Als2, Alsin in Rattus norvegicus [P0C5Y8]

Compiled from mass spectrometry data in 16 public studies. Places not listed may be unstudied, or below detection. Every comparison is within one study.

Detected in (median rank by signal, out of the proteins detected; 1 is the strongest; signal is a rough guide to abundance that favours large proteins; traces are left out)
  cerebellum molecular layer  no. 1100 of 5100 (1 study)
  spinal cord  no. 2200 of 6200 (3 studies, 660 to 2700)
  cerebellar white matter  no. 1900 of 4900 (1 study)
  liver  no. 2100 of 5300 (2 studies, 2000 to 2100)
  lateral septum  no. 1800 of 3800 (1 study)
  NR8383 cells  no. 2600 of 6000 (1 study)
  frontal cortex  no. 2900 of 6700 (1 study)
  nucleus accumbens  no. 2700 of 4600 (1 study)
  brain  no. 2600 of 3900 (3 studies, 2300 to 3500)
  hippocampus  no. 4000 of 8500 (2 studies, 2900 to 5200)
  kidney  no. 4000 of 7600 (2 studies, 3900 to 4000)
  trigeminal ganglion  no. 3300 of 4800 (1 study)